**Ester hydrolase C11orf54 homolog (Bkgd), Rattus norvegicus [Q5U2Q3]**

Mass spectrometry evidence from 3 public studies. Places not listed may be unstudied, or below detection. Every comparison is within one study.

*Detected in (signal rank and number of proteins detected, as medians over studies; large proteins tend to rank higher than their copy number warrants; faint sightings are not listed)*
• INS-1E cells; no. 650 of 10000 (1 study)
• PC12 cells; no. 1900 of 3900 (1 study)

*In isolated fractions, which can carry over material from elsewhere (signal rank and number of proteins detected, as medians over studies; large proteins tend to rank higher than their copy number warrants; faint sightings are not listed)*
• INS-1E cells, cytoplasm; no. 190 of 6800 (1 study)
• liver, microsomes; no. 940 of 5400 (1 study)

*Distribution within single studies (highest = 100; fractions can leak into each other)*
• fractions of INS-1E cells: cytoplasm 100, whole 23, membranes 1, nucleus 1

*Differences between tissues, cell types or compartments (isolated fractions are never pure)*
• Rattus norvegicus INS-1E cells | cytoplasm vs total lysate | 3.1-fold higher (n=3)
• Rattus norvegicus INS-1E cells | membrane fraction vs total lysate | 35-fold lower (n=3)
• Rattus norvegicus INS-1E cells | nucleus vs total lysate | 32-fold lower (n=3)